CTNNB1 (Catenin beta 1), Felis catus [A0ABI7WMP4]

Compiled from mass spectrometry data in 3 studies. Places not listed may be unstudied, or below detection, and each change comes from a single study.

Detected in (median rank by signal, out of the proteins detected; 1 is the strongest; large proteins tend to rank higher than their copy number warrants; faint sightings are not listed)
* oocytes	no. 590 of 3200 (1 study)
* renal cortex	no. 590 of 2600 (1 study)
* renal medulla	no. 580 of 2400 (1 study)
* brain	no. 470 of 1300 (1 study)